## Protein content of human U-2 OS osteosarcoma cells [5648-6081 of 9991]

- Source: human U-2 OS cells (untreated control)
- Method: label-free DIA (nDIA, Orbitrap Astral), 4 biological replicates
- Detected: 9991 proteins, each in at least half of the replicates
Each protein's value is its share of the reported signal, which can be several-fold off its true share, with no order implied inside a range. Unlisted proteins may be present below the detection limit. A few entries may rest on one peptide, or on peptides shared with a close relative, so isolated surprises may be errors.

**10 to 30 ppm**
- ABCB4 – Phosphatidylcholine translocator ABCB4 [P21439]
- ACOX3 – Peroxisomal acyl-coenzyme A oxidase 3 [O15254]
- ACTR8 – Actin-related protein 8 [Q9H981]
- AGAP1 – Arf-GAP with GTPase, ANK repeat and PH domain-containing protein 1 [Q9UPQ3]
- AGAP2 – Arf-GAP with GTPase, ANK repeat and PH domain-containing protein 2 [Q99490]
- AGO3 – Protein argonaute-3 [Q9H9G7]
- AGPAT2 – 1-acyl-sn-glycerol-3-phosphate acyltransferase beta [O15120]
- AIG1 – Androgen-induced gene 1 protein [Q9NVV5]
- AKAP10 – A-kinase anchor protein 10, mitochondrial [O43572]
- ALG11 – GDP-Man:Man(3)GlcNAc(2)-PP-Dol alpha-1,2-mannosyltransferase [Q2TAA5]
- ALG6 – Dolichyl pyrophosphate Man9GlcNAc2 alpha-1,3-glucosyltransferase [Q9Y672]
- ALKBH4 – Alpha-ketoglutarate-dependent dioxygenase alkB homolog 4 [Q9NXW9]
- AMBRA1 – Activating molecule in BECN1-regulated autophagy protein 1 [Q9C0C7]
- ANAPC16 – Anaphase-promoting complex subunit 16 [Q96DE5]
- ANTXR1 – Anthrax toxin receptor 1 [Q9H6X2]
- AP5Z1 – AP-5 complex subunit zeta-1 [O43299]
- APEX2 – DNA-(apurinic or apyrimidinic site) endonuclease 2 [Q9UBZ4]
- APH1A – Gamma-secretase subunit APH-1A [Q96BI3]
- ARHGEF12 – Rho guanine nucleotide exchange factor 12 [Q9NZN5]
- ARL4C – ADP-ribosylation factor-like protein 4C [P56559]
- ARL5B – ADP-ribosylation factor-like protein 5B [Q96KC2]
- ARMC9 – LisH domain-containing protein ARMC9 [Q7Z3E5]
- ARSA – Arylsulfatase A [P15289]
- ASB6 – Ankyrin repeat and SOCS box protein 6 [Q9NWX5]
- ASB9 – Ankyrin repeat and SOCS box protein 9 [Q96DX5]
- ASXL2 – Putative Polycomb group protein ASXL2 [Q76L83]
- ATG13 – Autophagy-related protein 13 [O75143]
- ATP11C – Phospholipid-transporting ATPase IG [Q8NB49]
- ATRX – Transcriptional regulator ATRX [P46100]
- ATXN1L – Ataxin-1-like [P0C7T5]
- AURKA – Aurora kinase A [O14965]
- AVEN – Cell death regulator Aven [Q9NQS1]
- B3GLCT – Beta-1,3-glucosyltransferase [Q6Y288]
- BACE2 – Beta-secretase 2 [Q9Y5Z0]
- BARD1 – BRCA1-associated RING domain protein 1 [Q99728]
- BBS7 – BBSome complex member BBS7 [Q8IWZ6]
- BBX – HMG box transcription factor BBX [Q8WY36]
- BCAP29 – B-cell receptor-associated protein 29 [Q9UHQ4]
- BCL9 – B-cell CLL/lymphoma 9 protein [O00512]
- BLM – RecQ-like DNA helicase BLM [P54132]
- BLOC1S4 – Biogenesis of lysosome-related organelles complex 1 subunit 4 [Q9NUP1]
- BRPF1 – Peregrin [P55201]
- BSDC1 – BSD domain-containing protein 1 [Q9NW68]
- BTRC – F-box/WD repeat-containing protein 1A [Q9Y297]
- BUD13 – BUD13 homolog [Q9BRD0]
- BUD31 – Protein BUD31 homolog [P41223]
- C19orf25 – UPF0449 protein C19orf25 [Q9UFG5]
- C2orf69 – Mitochondrial protein C2orf69 [Q8N8R5]
- C5orf24 – UPF0461 protein C5orf24 [Q7Z6I8]
- C6orf120 – UPF0669 protein C6orf120 [Q7Z4R8]
- C9orf72 – Guanine nucleotide exchange factor C9orf72 [Q96LT7]
- CADM4 – Cell adhesion molecule 4 [Q8NFZ8]
- CAMK4 – Calcium/calmodulin-dependent protein kinase type IV [Q16566]
- CAMKK1 – Calcium/calmodulin-dependent protein kinase kinase 1 [Q8N5S9]
- CAPN15 – Calpain-15 [O75808]
- CASC3 – Protein CASC3 [O15234]
- CASP2 – Caspase-2 [P42575]
- CASTOR2 – Cytosolic arginine sensor for mTORC1 subunit 2 [A6NHX0]
- CBLB – E3 ubiquitin-protein ligase CBL-B [Q13191]
- CBX2 – Chromobox protein homolog 2 [Q14781]
- CCDC117 – Coiled-coil domain-containing protein 117 [Q8IWD4]
- CCDC127 – Coiled-coil domain-containing protein 127 [Q96BQ5]
- CCDC59 – Thyroid transcription factor 1-associated protein 26 [Q9P031]
- CCDC80 – Coiled-coil domain-containing protein 80 [Q76M96]
- CCDC90B – Coiled-coil domain-containing protein 90B, mitochondrial [Q9GZT6]
- CCNY – Cyclin-Y [Q8ND76]
- CD81 – CD81 antigen [P60033]
- CDC25C – M-phase inducer phosphatase 3 [P30307]
- CDC42EP3 – Cdc42 effector protein 3 [Q9UKI2]
- CDK10 – Cyclin-dependent kinase 10 [Q15131]
- CDKN2AIPNL – CDKN2AIP N-terminal-like protein [Q96HQ2]
- CEBPZOS – Protein CEBPZOS [A8MTT3]
- CELSR2 – Cadherin EGF LAG seven-pass G-type receptor 2 [Q9HCU4]
- CENPE – Centromere-associated protein E [Q02224]
- CENPH – Centromere protein H [Q9H3R5]
- CENPL – Centromere protein L [Q8N0S6]
- CENPM – Centromere protein M [Q9NSP4]
- CENPN – Centromere protein N [Q96H22]
- CEP135 – Centrosomal protein of 135 kDa [Q66GS9]
- CGAS – Cyclic GMP-AMP synthase [Q8N884]
- CLEC16A – Protein CLEC16A [Q2KHT3]
- CLIC3 – Chloride intracellular channel protein 3 [O95833]
- CNRIP1 – CB1 cannabinoid receptor-interacting protein 1 [Q96F85]
- COG3 – Conserved oligomeric Golgi complex subunit 3 [Q96JB2]
- COL5A2 – Collagen alpha-2(V) chain [P05997]
- COMMD6 – COMM domain-containing protein 6 [Q7Z4G1]
- COPZ2 – Coatomer subunit zeta-2 [Q9P299]
- COQ8A – Atypical kinase COQ8A, mitochondrial [Q8NI60]
- COX19 – Cytochrome c oxidase assembly protein COX19 [Q49B96]
- COX8A – Cytochrome c oxidase subunit 8A, mitochondrial [P10176]
- CRACR2A – EF-hand calcium-binding domain-containing protein 4B [Q9BSW2]
- CRAT – Carnitine O-acetyltransferase [P43155]
- CRTC1 – CREB-regulated transcription coactivator 1 [Q6UUV9]
- CSNK1G3 – Casein kinase I isoform gamma-3 [Q9Y6M4]
- CTDNEP1 – CTD nuclear envelope phosphatase 1 [O95476]
- CYB5R4 – Cytochrome b5 reductase 4 [Q7L1T6]
- DCLK3 – Serine/threonine-protein kinase DCLK3 [Q9C098]
- DCUN1D3 – DCN1-like protein 3 [Q8IWE4]
- DDHD1 – Phospholipase DDHD1 [Q8NEL9]
- DDX11 – ATP-dependent DNA helicase DDX11 [Q96FC9]
- DDX60 – Probable ATP-dependent RNA helicase DDX60 [Q8IY21]
- DENND4C – DENN domain-containing protein 4C [Q5VZ89]
- DGKD – Diacylglycerol kinase delta [Q16760]
- DHTKD1 – 2-oxoadipate dehydrogenase complex component E1 [Q96HY7]
- DHX34 – Probable ATP-dependent RNA helicase DHX34 [Q14147]
- DHX35 – Probable ATP-dependent RNA helicase DHX35 [Q9H5Z1]
- DICER1 – Endoribonuclease Dicer [Q9UPY3]
- DNAH9 – Dynein axonemal heavy chain 9 [Q9NYC9]
- DNAJC16 – DnaJ homolog subfamily C member 16 [Q9Y2G8]
- DOCK10 – Dedicator of cytokinesis protein 10 [Q96BY6]
- DOK1 – Docking protein 1 [Q99704]
- DSC2 – Desmocollin-2 [Q02487]
- DTNBP1 – Dysbindin [Q96EV8]
- DUSP11 – RNA/RNP complex-1-interacting phosphatase [O75319]
- EAPP – E2F-associated phosphoprotein [Q56P03]
- EFNB1 – Ephrin-B1 [P98172]
- EMC6 – ER membrane protein complex subunit 6 [Q9BV81]
- EML1 – Echinoderm microtubule-associated protein-like 1 [O00423]
- ENDOG – Endonuclease G, mitochondrial [Q14249]
- ENPP4 – Bis(5'-adenosyl)-triphosphatase ENPP4 [Q9Y6X5]
- ERBB4 – Receptor tyrosine-protein kinase erbB-4 [Q15303]
- ESPL1 – Separin [Q14674]
- ETNK1 – Ethanolamine kinase 1 [Q9HBU6]
- EXT2 – Exostosin-2 [Q93063]
- EZH2 – Histone-lysine N-methyltransferase EZH2 [Q15910]
- FAM111A – Serine protease FAM111A [Q96PZ2]
- FAM168A – Protein FAM168A [Q92567]
- FAM241A – Uncharacterized protein FAM241A [Q8N8J7]
- FAM32A – Protein FAM32A [Q9Y421]
- FAM76B – Protein FAM76B [Q5HYJ3]
- FAM83D – Protein FAM83D [Q9H4H8]
- FARS2 – Phenylalanine--tRNA ligase, mitochondrial [O95363]
- FAS – Tumor necrosis factor receptor superfamily member 6 [P25445]
- FBXO28 – F-box only protein 28 [Q9NVF7]
- FBXO38 – F-box only protein 38 [Q6PIJ6]
- FCHO2 – F-BAR domain only protein 2 [Q0JRZ9]
- FES – Tyrosine-protein kinase Fes/Fps [P07332]
- FEZ2 – Fasciculation and elongation protein zeta-2 [Q9UHY8]
- FGFR1 – Fibroblast growth factor receptor 1 [P11362]
- FHIP1B – FHF complex subunit HOOK-interacting protein 1B [Q8N612]
- FHIP2B – FHF complex subunit HOOK-interacting protein 2B [Q86V87]
- FMNL3 – Formin-like protein 3 [Q8IVF7]
- FNDC1 – Fibronectin type III domain-containing protein 1 [Q4ZHG4]
- FOXP1 – Forkhead box protein P1 [Q9H334]
- FRA10AC1 – Protein FRA10AC1 [Q70Z53]
- FYCO1 – FYVE and coiled-coil domain-containing protein 1 [Q9BQS8]
- GATC – Glutamyl-tRNA(Gln) amidotransferase subunit C, mitochondrial [O43716]
- GBP2 – Guanylate-binding protein 2 [P32456]
- GFER – FAD-linked sulfhydryl oxidase ALR [P55789]
- GK – Glycerol kinase [P32189]
- GNG2 – Guanine nucleotide-binding protein G(I)/G(S)/G(O) subunit gamma-2 [P59768]
- GPATCH11 – G patch domain-containing protein 11 [Q8N954]
- GPC4 – Glypican-4 [O75487]
- GPR108 – Protein GPR108 [Q9NPR9]
- GPX7 – Glutathione peroxidase 7 [Q96SL4]
- GTF2H1 – General transcription factor IIH subunit 1 [P32780]
- GTPBP2 – GTP-binding protein 2 [Q9BX10]
- HAUS8 – HAUS augmin-like complex subunit 8 [Q9BT25]
- HLA-E – HLA class I histocompatibility antigen, alpha chain E [P13747]
- HMG20B – SWI/SNF-related matrix-associated actin-dependent regulator of chromatin subfamily E member 1-related [Q9P0W2]
- HMGN2 – Non-histone chromosomal protein HMG-17 [P05204]
- HMGN4 – High mobility group nucleosome-binding domain-containing protein 4 [O00479]
- HSCB – Iron-sulfur cluster co-chaperone protein HscB [Q8IWL3]
- HSPG2 – Basement membrane-specific heparan sulfate proteoglycan core protein [P98160]
- IBTK – Inhibitor of Bruton tyrosine kinase [Q9P2D0]
- IL17RA – Interleukin-17 receptor A [Q96F46]
- INSR – Insulin receptor [P06213]
- INTS2 – Integrator complex subunit 2 [Q9H0H0]
- IQSEC1 – IQ motif and SEC7 domain-containing protein 1 [Q6DN90]
- IRF3 – Interferon regulatory factor 3 [Q14653]
- ISG20L2 – Interferon-stimulated 20 kDa exonuclease-like 2 [Q9H9L3]
- ITGA4 – Integrin alpha-4 [P13612]
- ITM2C – Integral membrane protein 2C [Q9NQX7]
- ITPR1 – Inositol 1,4,5-trisphosphate-gated calcium channel ITPR1 [Q14643]
- ITPR2 – Inositol 1,4,5-trisphosphate-gated calcium channel ITPR2 [Q14571]
- JUN – Transcription factor Jun [P05412]
- KAT5 – Histone acetyltransferase KAT5 [Q92993]
- KCMF1 – E3 ubiquitin-protein ligase KCMF1 [Q9P0J7]
- KCTD9 – BTB/POZ domain-containing protein KCTD9 [Q7L273]
- KDM1B – Lysine-specific histone demethylase 2 [Q8NB78]
- KDM5A – Lysine-specific demethylase 5A [P29375]
- KIAA1191 – Putative monooxygenase p33MONOX [Q96A73]
- KIAA1671 – Uncharacterized protein KIAA1671 [Q9BY89]
- KIF1A – Kinesin-like protein KIF1A [Q12756]
- KIRREL3 – Kin of IRRE-like protein 3 [Q8IZU9]
- KLHL11 – Kelch-like protein 11 [Q9NVR0]
- KLK6 – Kallikrein-6 [Q92876]
- KRIT1 – Krev interaction trapped protein 1 [O00522]
- KRT10 – Keratin, type I cytoskeletal 10 [P13645]
- LIMD2 – LIM domain-containing protein 2 [Q9BT23]
- LIN9 – Protein lin-9 homolog [Q5TKA1]
- LOX – Protein-lysine 6-oxidase [P28300]
- MACO1 – Macoilin [Q8N5G2]
- MAD2L2 – Mitotic spindle assembly checkpoint protein MAD2B [Q9UI95]
- MADD – MAP kinase-activating death domain protein [Q8WXG6]
- MAFF – Transcription factor MafF [Q9ULX9]
- MAGEA11 – Melanoma-associated antigen 11 [P43364]
- MALSU1 – Mitochondrial assembly of ribosomal large subunit protein 1 [Q96EH3]
- MAP4K3 – Mitogen-activated protein kinase kinase kinase kinase 3 [Q8IVH8]
- MAPDA – N6-Methyl-AMP deaminase [Q6DHV7]
- MCUR1 – Mitochondrial calcium uniporter regulator 1 [Q96AQ8]
- MEA1 – Male-enhanced antigen 1 [Q16626]
- MED13 – Mediator of RNA polymerase II transcription subunit 13 [Q9UHV7]
- MED22 – Mediator of RNA polymerase II transcription subunit 22 [Q15528]
- MED29 – Mediator of RNA polymerase II transcription subunit 29 [Q9NX70]
- MED31 – Mediator of RNA polymerase II transcription subunit 31 [Q9Y3C7]
- MELTF – Melanotransferrin [P08582]
- MET – Hepatocyte growth factor receptor [P08581]
- METTL9 – Protein-L-histidine N-pros-methyltransferase [Q9H1A3]
- MGRN1 – E3 ubiquitin-protein ligase MGRN1 [O60291]
- Mgu – Uroporphyrinogen-III synthase [P10746]
- MICOS13 – MICOS complex subunit MIC13 [Q5XKP0]
- MIS18A – Protein Mis18-alpha [Q9NYP9]
- MIS18BP1 – Mis18-binding protein 1 [Q6P0N0]
- MLKL – Mixed lineage kinase domain-like protein [Q8NB16]
- MMADHC – Cobalamin trafficking protein CblD [Q9H3L0]
- MOCS3 – Adenylyltransferase and sulfurtransferase MOCS3 [O95396]
- MORC3 – MORC family CW-type zinc finger protein 3 [Q14149]
- MOSPD2 – Motile sperm domain-containing protein 2 [Q8NHP6]
- MROH1 – Maestro heat-like repeat-containing protein family member 1 [Q8NDA8]
- MT-ND4 – NADH-ubiquinone oxidoreductase chain 4 [P03905]
- MTERF3 – Transcription termination factor 3, mitochondrial [Q96E29]
- MYBL2 – Myb-related protein B [P10244]
- MYLK – Myosin light chain kinase, smooth muscle [Q15746]
- MYO19 – Unconventional myosin-XIX [Q96H55]
- MZT1 – Mitotic-spindle organizing protein 1 [Q08AG7]
- NANP – N-acylneuraminate-9-phosphatase [Q8TBE9]
- NAXD – ATP-dependent (S)-NAD(P)H-hydrate dehydratase [Q8IW45]
- NCOA2 – Nuclear receptor coactivator 2 [Q15596]
- NCOA7 – Nuclear receptor coactivator 7 [Q8NI08]
- NDST1 – Bifunctional heparan sulfate N-deacetylase/N-sulfotransferase 1 [P52848]
- NDUFA1 – NADH dehydrogenase [ubiquinone] 1 alpha subcomplex subunit 1 [O15239]
- NDUFAF5 – Arginine-hydroxylase NDUFAF5, mitochondrial [Q5TEU4]
- NFKBIA – NF-kappa-B inhibitor alpha [P25963]
- NFRKB – Nuclear factor related to kappa-B-binding protein [Q6P4R8]
- NHSL1 – NHS-like protein 1 [Q5SYE7]
- NHSL2 – NHS-like protein 2 [Q5HYW2]
- NLRX1 – NLR family member X1 [Q86UT6]
- NME6 – Nucleoside diphosphate kinase 6 [O75414]
- NOL8 – Nucleolar protein 8 [Q76FK4]
- NOVA1 – RNA-binding protein Nova-1 [P51513]
- NRP1 – Neuropilin-1 [O14786]
- NSUN3 – tRNA (cytosine(34)-C(5))-methyltransferase, mitochondrial [Q9H649]
- NTHL1 – Endonuclease III-like protein 1 [P78549]
- NUB1 – NEDD8 ultimate buster 1 [Q9Y5A7]
- NUDT15 – Nucleotide triphosphate diphosphatase NUDT15 [Q9NV35]
- NUDT4 – Diphosphoinositol polyphosphate phosphohydrolase 2 [Q9NZJ9]
- OBSL1 – Obscurin-like protein 1 [O75147]
- OGDHL – 2-oxoglutarate dehydrogenase-like, mitochondrial [Q9ULD0]
- OIP5 – Protein Mis18-beta [O43482]
- OPLAH – 5-oxoprolinase [O14841]
- OSBPL1A – Oxysterol-binding protein-related protein 1 [Q9BXW6]
- PABIR2 – PABIR family member 2 [Q7Z309]
- PARD6B – Partitioning defective 6 homolog beta [Q9BYG5]
- PCDH18 – Protocadherin-18 [Q9HCL0]
- PCDHB5 – Protocadherin beta-5 [Q9Y5E4]
- PCDHGC5 – Protocadherin gamma-C5 [Q9Y5F6]
- PCGF2 – Polycomb group RING finger protein 2 [P35227]
- PDK1 – [Pyruvate dehydrogenase (acetyl-transferring)] kinase isozyme 1, mitochondrial [Q15118]
- PDPK1 – 3-phosphoinositide-dependent protein kinase 1 [O15530]
- PET100 – Protein PET100 homolog, mitochondrial [P0DJ07]
- PIANP – PILR alpha-associated neural protein [Q8IYJ0]
- PIP4P1 – Type 1 phosphatidylinositol 4,5-bisphosphate 4-phosphatase [Q86T03]
- PLA2G15 – Lysosomal phospholipase A and acyltransferase [Q8NCC3]
- PLCB1 – 1-phosphatidylinositol 4,5-bisphosphate phosphodiesterase beta-1 [Q9NQ66]
- PLD1 – Phospholipase D1 [Q13393]
- PLEKHA1 – Pleckstrin homology domain-containing family A member 1 [Q9HB21]
- PLSCR1 – Phospholipid scramblase 1 [O15162]
- PNISR – Arginine/serine-rich protein PNISR [Q8TF01]
- POLB – DNA polymerase beta [P06746]
- POLE2 – DNA polymerase epsilon subunit 2 [P56282]
- POLR2J – DNA-directed RNA polymerase II subunit RPB11-a [P52435]
- POLR3D – DNA-directed RNA polymerase III subunit RPC4 [P05423]
- PPIP5K1 – Inositol hexakisphosphate and diphosphoinositol-pentakisphosphate kinase 1 [Q6PFW1]
- PPM1D – Protein phosphatase 1D [O15297]
- PPP1R13B – Apoptosis-stimulating of p53 protein 1 [Q96KQ4]
- PPP1R3D – Protein phosphatase 1 regulatory subunit 3D [O95685]
- PPP2R3A – Serine/threonine-protein phosphatase 2A regulatory subunit B'' subunit alpha [Q06190]
- PREPL – Prolyl endopeptidase-like [Q4J6C6]
- PRKAB2 – 5'-AMP-activated protein kinase subunit beta-2 [O43741]
- PRPF39 – Pre-mRNA-processing factor 39 [Q86UA1]
- PRR14 – Proline-rich protein 14 [Q9BWN1]
- PRXL2B – Prostamide/prostaglandin F synthase [Q8TBF2]
- PSMG4 – Proteasome assembly chaperone 4 [Q5JS54]
- PTPRA – Receptor-type tyrosine-protein phosphatase alpha [P18433]
- PTPRE – Receptor-type tyrosine-protein phosphatase epsilon [P23469]
- PTPRS – Receptor-type tyrosine-protein phosphatase S [Q13332]
- PTS – 6-pyruvoyl tetrahydrobiopterin synthase [Q03393]
- RAB24 – Ras-related protein Rab-24 [Q969Q5]
- RAB30 – Ras-related protein Rab-30 [Q15771]
- RAB3IP – Rab-3A-interacting protein [Q96QF0]
- RAD51AP1 – RAD51-associated protein 1 [Q96B01]
- RAD51C – DNA repair protein RAD51 homolog 3 [O43502]
- RASA4B – Ras GTPase-activating protein 4B [C9J798]
- RASSF2 – Ras association domain-containing protein 2 [P50749]
- RASSF5 – Ras association domain-containing protein 5 [Q8WWW0]
- RB1CC1 – RB1-inducible coiled-coil protein 1 [Q8TDY2]
- RBFA – Putative ribosome-binding factor A, mitochondrial [Q8N0V3]
- RBSN – Rabenosyn-5 [Q9H1K0]
- RC3H1 – Roquin-1 [Q5TC82]
- REEP3 – Receptor expression-enhancing protein 3 [Q6NUK4]
- REEP4 – Receptor expression-enhancing protein 4 [Q9H6H4]
- REL – Proto-oncogene c-Rel [Q04864]
- RELCH – RAB11-binding protein RELCH [Q9P260]
- RGP1 – RAB6A-GEF complex partner protein 2 [Q92546]
- RHBDF2 – Inactive rhomboid protein 2 [Q6PJF5]
- RHEBL1 – GTPase RhebL1 [Q8TAI7]
- RHOB – Rho-related GTP-binding protein RhoB [P62745]
- RHPN1 – Rhophilin-1 [Q8TCX5]
- RIOK2 – Serine/threonine-protein kinase RIO2 [Q9BVS4]
- RNF181 – E3 ubiquitin-protein ligase RNF181 [Q9P0P0]
- ROR1 – Inactive tyrosine-protein kinase transmembrane receptor ROR1 [Q01973]
- RPL26L1 – Ribosomal protein uL24-like [Q9UNX3]
- RPUSD3 – Mitochondrial mRNA pseudouridine synthase RPUSD3 [Q6P087]
- RREB1 – Ras-responsive element-binding protein 1 [Q92766]
- RSAD1 – Radical S-adenosyl methionine domain-containing protein 1, mitochondrial [Q9HA92]
- RSBN1 – Lysine-specific demethylase 9 [Q5VWQ0]
- RSBN1L – Lysine-specific demethylase RSBN1L [Q6PCB5]
- SAMD4A – Protein Smaug homolog 1 [Q9UPU9]
- SAMD4B – Protein Smaug homolog 2 [Q5PRF9]
- SCEL – Sciellin [O95171]
- SCO2 – Protein SCO2 homolog, mitochondrial [O43819]
- SEC14L1 – SEC14-like protein 1 [Q92503]
- SERINC1 – Serine incorporator 1 [Q9NRX5]
- SERPINE2 – Glia-derived nexin [P07093]
- SETD1A – Histone-lysine N-methyltransferase SETD1A [O15047]
- SEZ6L2 – Seizure 6-like protein 2 [Q6UXD5]
- SH3GL3 – Endophilin-A3 [Q99963]
- SHANK2 – SH3 and multiple ankyrin repeat domains protein 2 [Q9UPX8]
- SIRT3 – NAD-dependent protein deacetylase sirtuin-3, mitochondrial [Q9NTG7]
- SKA2 – Spindle and kinetochore-associated protein 2 [Q8WVK7]
- SLC26A2 – Sulfate transporter [P50443]
- SLC27A5 – Long-chain fatty acid transport protein 5 [Q9Y2P5]
- SLC30A5 – Proton-coupled zinc antiporter SLC30A5 [Q8TAD4]
- SLC38A10 – Solute carrier family 38 member 10 [Q9HBR0]
- SLC39A11 – Zinc transporter ZIP11 [Q8N1S5]
- SLC39A3 – Zinc transporter ZIP3 [Q9BRY0]
- SLC6A6 – Sodium- and chloride-dependent taurine transporter [P31641]
- SLMAP – Sarcolemmal membrane-associated protein [Q14BN4]
- SMARCAL1 – SWI/SNF-related matrix-associated actin-dependent regulator of chromatin subfamily A-like protein 1 [Q9NZC9]
- SMG5 – Nonsense-mediated mRNA decay factor SMG5 [Q9UPR3]
- SMG6 – Telomerase-binding protein EST1A [Q86US8]
- SMIM12 – Small integral membrane protein 12 [Q96EX1]
- SMPDL3B – Acid sphingomyelinase-like phosphodiesterase 3b [Q92485]
- SNRPB – Small nuclear ribonucleoprotein-associated proteins B and B' [P14678]
- SNTA1 – Alpha-1-syntrophin [Q13424]
- SNX30 – Sorting nexin-30 [Q5VWJ9]
- SNX33 – Sorting nexin-33 [Q8WV41]
- SORL1 – Sortilin-related receptor [Q92673]
- SP110 – Sp110 nuclear body protein [Q9HB58]
- SPG21 – Maspardin [Q9NZD8]
- STK11IP – Serine/threonine-protein kinase 11-interacting protein [Q8N1F8]
- STON1 – Stonin-1 [Q9Y6Q2]
- STRA6 – Receptor for retinol uptake STRA6 [Q9BX79]
- STX17 – Syntaxin-17 [P56962]
- SUOX – Sulfite oxidase, mitochondrial [P51687]
- SUPT7L – STAGA complex 65 subunit gamma [O94864]
- SUSD5 – Sushi domain-containing protein 5 [O60279]
- SYT1 – Synaptotagmin-1 [P21579]
- SYTL2 – Synaptotagmin-like protein 2 [Q9HCH5]
- SYTL4 – Synaptotagmin-like protein 4 [Q96C24]
- TAF4 – Transcription initiation factor TFIID subunit 4 [O00268]
- TAF5 – Transcription initiation factor TFIID subunit 5 [Q15542]
- TAF6L – TAF6-like RNA polymerase II p300/CBP-associated factor-associated factor 65 kDa subunit 6L [Q9Y6J9]
- TANGO6 – Transport and Golgi organization protein 6 homolog [Q9C0B7]
- TAOK2 – Serine/threonine-protein kinase TAO2 [Q9UL54]
- TBX3 – T-box transcription factor TBX3 [O15119]
- TCTN3 – Tectonic-3 [Q6NUS6]
- TDRD7 – Tudor domain-containing protein 7 [Q8NHU6]
- TFE3 – Transcription factor E3 [P19532]
- TIFA – TRAF-interacting protein with FHA domain-containing protein A [Q96CG3]
- TIMM29 – Mitochondrial import inner membrane translocase subunit Tim29 [Q9BSF4]
- TIMMDC1 – Complex I assembly factor TIMMDC1, mitochondrial [Q9NPL8]
- TLCD4 – TLC domain-containing protein 4 [Q96MV1]
- TMED8 – Protein TMED8 [Q6PL24]
- TMEM115 – Transmembrane protein 115 [Q12893]
- TMEM128 – Transmembrane protein 128 [Q5BJH2]
- TMEM131 – Transmembrane protein 131 [Q92545]
- TMEM132A – Transmembrane protein 132A [Q24JP5]
- TMEM160 – Transmembrane protein 160 [Q9NX00]
- TMEM177 – Transmembrane protein 177 [Q53S58]
- TMF1 – TATA element modulatory factor [P82094]
- TMLHE – Trimethyllysine dioxygenase, mitochondrial [Q9NVH6]
- TNFRSF10B – Tumor necrosis factor receptor superfamily member 10B [O14763]
- TNNC1 – Troponin C, slow skeletal and cardiac muscles [P63316]
- TNRC6B – Trinucleotide repeat-containing gene 6B protein [Q9UPQ9]
- TOP3A – DNA topoisomerase 3-alpha [Q13472]
- TOR4A – Torsin-4A [Q9NXH8]
- TRAPPC11 – Trafficking protein particle complex subunit 11 [Q7Z392]
- TRAPPC12 – Trafficking protein particle complex subunit 12 [Q8WVT3]
- TRAPPC2/TRAPPC2B – Trafficking protein particle complex subunit 2 [P0DI81]
- TRIM11 – E3 ubiquitin-protein ligase TRIM11 [Q96F44]
- TRIM2 – Tripartite motif-containing protein 2 [Q9C040]
- TRMU – Mitochondrial tRNA-specific 2-thiouridylase 1 [O75648]
- TRPM4 – Transient receptor potential cation channel subfamily M member 4 [Q8TD43]
- TSC1 – Hamartin [Q92574]
- TSEN54 – tRNA-splicing endonuclease subunit Sen54 [Q7Z6J9]
- TSPAN9 – Tetraspanin-9 [O75954]
- TSR3 – 18S rRNA aminocarboxypropyltransferase [Q9UJK0]
- TUSC3 – Dolichyl-diphosphooligosaccharide--protein glycosyltransferase subunit TUSC3 [Q13454]
- TUT4 – Terminal uridylyltransferase 4 [Q5TAX3]
- UQCRH – Cytochrome b-c1 complex subunit 6, mitochondrial [P07919]
- URM1 – Ubiquitin-related modifier 1 [Q9BTM9]
- USF2 – Upstream stimulatory factor 2 [Q15853]
- USP32 – Ubiquitin carboxyl-terminal hydrolase 32 [Q8NFA0]
- VMA12 – Vacuolar ATPase assembly protein VMA12 [Q8N511]
- VPS50 – Syndetin [Q96JG6]
- WASH6P – WAS protein family homolog 6 [Q9NQA3]
- WDR35 – WD repeat-containing protein 35 [Q9P2L0]
- WDR45 – WD repeat domain phosphoinositide-interacting protein 4 [Q9Y484]
- WDR62 – WD repeat-containing protein 62 [O43379]
- XRCC3 – DNA repair protein XRCC3 [O43542]
- ZBTB10 – Zinc finger and BTB domain-containing protein 10 [Q96DT7]
- ZBTB8OS – Protein archease [Q8IWT0]
- ZCCHC10 – Zinc finger CCHC domain-containing protein 10 [Q8TBK6]
- ZDHHC20 – Palmitoyltransferase ZDHHC20 [Q5W0Z9]
- ZFAND1 – AN1-type zinc finger protein 1 [Q8TCF1]
- ZFAND6 – AN1-type zinc finger protein 6 [Q6FIF0]
- ZFYVE1 – Zinc finger FYVE domain-containing protein 1 [Q9HBF4]
- ZFYVE26 – Zinc finger FYVE domain-containing protein 26 [Q68DK2]
- ZFYVE9 – Zinc finger FYVE domain-containing protein 9 [O95405]
- ZGPAT – Zinc finger CCCH-type with G patch domain-containing protein [Q8N5A5]
- ZHX2 – Zinc fingers and homeoboxes protein 2 [Q9Y6X8]
- ZMAT2 – Zinc finger matrin-type protein 2 [Q96NC0]
- ZMAT5 – Zinc finger matrin-type protein 5 [Q9UDW3]
- ZNF140 – Zinc finger protein 140 [P52738]
- ZNF143 – Zinc finger protein 143 [P52747]
- ZNF428 – Zinc finger protein 428 [Q96B54]
- ZNF532 – Zinc finger protein 532 [Q9HCE3]
- ZNF668 – Zinc finger protein 668 [Q96K58]
- ZNF687 – Zinc finger protein 687 [Q8N1G0]
- ZNF787 – Zinc finger protein 787 [Q6DD87]
- ZSWIM8 – Zinc finger SWIM domain-containing protein 8 [A7E2V4]
- ZYG11B – Protein zyg-11 homolog B [Q9C0D3]